# Polar metabolites and lysophospholipids in cardiac blood plasma of high-fat-fed 129S1 mice

129S1 mice resist the obesity and insulin resistance that a high-fat diet causes in C57BL/6J mice. Males of this strain, obtained from one commercial vendor, were fed a 60%-fat diet for 12 weeks. After a 2-hour fast, blood was taken under anaesthesia by cardiac puncture and the plasma was profiled by hydrophilic-interaction LC-MS in positive ion mode.

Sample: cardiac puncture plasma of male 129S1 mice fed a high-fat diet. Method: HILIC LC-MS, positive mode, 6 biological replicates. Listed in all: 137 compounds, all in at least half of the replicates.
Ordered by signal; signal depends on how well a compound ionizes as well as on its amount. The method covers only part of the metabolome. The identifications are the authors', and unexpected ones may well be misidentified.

| rank | metabolite |
| --- | --- |
| 1 | Leucine |
| 2 | Isoleucine |
| 3 | Valine |
| 4 | Histidine |
| 5 | Tryptophan |
| 6 | Phenylalanine |
| 7 | LPC 16:0 |
| 8 | Tyrosine |
| 9 | LPC 18:0 |
| 10 | Dimethylarginine |
| 11 | LPC 18:2 |
| 12 | Betaine |
| 13 | Carnitine |
| 14 | CAR 2:0 |
| 15 | Phosphocholine |
| 16 | LPC 18:1 |
| 17 | SDMA |
| 18 | DMGV |
| 19 | LPC 18:3 |
| 20 | Taurine |
| 21 | Creatine |
| 22 | Glutamine |
| 23 | Choline |
| 24 | LPC 20:3 |
| 25 | PE 38:6 |
| 26 | PC 34:3 |
| 27 | PE 38:4 |
| 28 | PE P-38:6 or PE O-38:7 |
| 29 | Proline |
| 30 | Lysine |
| 31 | PE P-38:4 or PE O-38:5 |
| 32 | Nicotinamide |
| 33 | PE 36:2 |
| 34 | PE P-40:6 or PE O-40:7 |
| 35 | Glycerophosphocholine |
| 36 | Arginine |
| 37 | PC P-38:6 or PC O-38:7 |
| 38 | PE P-38:5 or PE O-38:6 |
| 39 | PC O-36:5 or PC P-36:4 |
| 40 | Aminoisobutyric acid |
| 41 | Creatinine |
| 42 | LPE 20:0 |
| 43 | LPC 16:1 |
| 44 | PE P-36:4 or PE O-36:5 |
| 45 | PE 36:4 |
| 46 | LPE 18:0 |
| 47 | PE 40:6 |
| 48 | PE 34:2 |
| 49 | Methionine |
| 50 | LPE 16:0 |
| 51 | PC P-38:5 or PC O-38:6 |
| 52 | LPE 18:2 |
| 53 | GABA |
| 54 | 3-Dehydroxycarnitine |
| 55 | Pantothenic acid |
| 56 | N6,N6,N6-Trimethyllysine |
| 57 | Dimethylglycine |
| 58 | Ureidopropionic acid |
| 59 | Cytosine |
| 60 | Alanine |
| 61 | PC 32:2 |
| 62 | LPC O-18:1 |
| 63 | PC P-34:2 or PC O-34:3 |
| 64 | CAR 4:0;O |
| 65 | LPC 24:0 |
| 66 | CAR 16:0 |
| 67 | CAR 4:0 |
| 68 | LPC 20:1 |
| 69 | PE P-36:2 or PE O-36:3 |
| 70 | CAR 3:0 |
| 71 | LPE 18:1 |
| 72 | PE P-34:1 or PE O-34:2 |
| 73 | PE P-34:2 or PE O-34:3 |
| 74 | Citrulline |
| 75 | Thiamine |
| 76 | Threonine |
| 77 | PC 30:0 |
| 78 | Pipecolic acid |
| 79 | CAR 18:1 |
| 80 | Ornithine |
| 81 | Deoxycytidine |
| 82 | CAR 5:0 |
| 83 | N1-Acetylspermidine |
| 84 | Cer 18:1;O2/16:0 |
| 85 | 1-Methylnicotinamide |
| 86 | CAR 14:0 |
| 87 | Asparagine |
| 88 | CAR DC3:0(2Me) |
| 89 | CAR 18:2 |
| 90 | N-Monomethylarginine |
| 91 | 7-Methylguanine |
| 92 | Hydroxyproline |
| 93 | CAR 18:0 |
| 94 | Methionine sulfoxide |
| 95 | 1-Methylhistamine |
| 96 | Linoleoyl ethanolamide |
| 97 | 5-Methylcytidine |
| 98 | Serine |
| 99 | Glutamic acid |
| 100 | Kynurenic acid |
| 101 | 1-Methylguanosine |
| 102 | Acisoga |
| 103 | N6,N6-Dimethyllysine |
| 104 | Anserine |
| 105 | LPC O-16:1 |
| 106 | N6-Acetyllysine |
| 107 | CAR 18:1;O |
| 108 | N6-Methyllysine |
| 109 | Glycine |
| 110 | N-Acetylleucine |
| 111 | Methylimidazoleacetic acid |
| 112 | N-Acetylgalactosamine |
| 113 | PE 34:0 |
| 114 | Imidazolepropionic acid |
| 115 | N-Lauroylglycine |
| 116 | Adenosine |
| 117 | Trimethylamine N-oxide |
| 118 | Myristoleic acid |
| 119 | Imidazoleacetic acid |
| 120 | Proline betaine |
| 121 | CAR 16:0;O |
| 122 | Histamine |
| 123 | N-Acetylarginine |
| 124 | Prolylglycine |
| 125 | Putrescine |
| 126 | Trigonelline |
| 127 | Sphinganine |
| 128 | CAR DC3:0 |
| 129 | Ala-Ala |
| 130 | Cyclohexylamine |
| 131 | 4-Acetamidobutanoic acid |
| 132 | N-Methylproline |
| 133 | N-Acetylputrescine |
| 134 | Anthranilic acid |
| 135 | Ectoine |
| 136 | Hypotaurine |
| 137 | Acetylcholine |

The three branched-chain amino acids, leucine, isoleucine and valine, give the strongest signals, ahead of histidine and the aromatic amino acids. Below them come LPC 16:0 and 18:0. Positions reflect ionization response, so abundant plasma metabolites such as alanine and glycine appear low.